Title: Oryza sativa Coated vesicle membrane protein-like (Os08g0532900)

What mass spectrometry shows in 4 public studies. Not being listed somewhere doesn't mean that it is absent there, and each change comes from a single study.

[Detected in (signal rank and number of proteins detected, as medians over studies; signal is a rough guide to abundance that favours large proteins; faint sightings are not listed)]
* seed  rank 1600 of 6000 (1 study)
* shoot (Oryza sativa with Rhizoctonia solani)  rank 1500 of 4300 (1 study)
* shoot  rank 1600 of 4300 (1 study)
* seedling  rank 2000 of 4200 (1 study)
* leaf  rank 4100 of 7700 (2 studies, 3500 to 4700)

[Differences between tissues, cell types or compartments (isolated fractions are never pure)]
* Oryza sativa; seed vs leaf: 4.1-fold higher (n=3)